## Haloferax volcanii DHH/RecJ family phosphoesterase (HVO_2889)

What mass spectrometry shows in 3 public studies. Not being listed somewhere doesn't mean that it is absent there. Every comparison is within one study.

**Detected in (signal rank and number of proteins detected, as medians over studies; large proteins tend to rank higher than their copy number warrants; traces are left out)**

- cultured cells: #26 of 2100 (2 studies, 10 to 41)

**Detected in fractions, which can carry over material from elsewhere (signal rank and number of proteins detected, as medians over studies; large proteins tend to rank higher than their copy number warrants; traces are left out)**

- cultured cells, membranes: #13 of 2200 (1 study)
- cultured cells, soluble fraction: #33 of 2200 (1 study)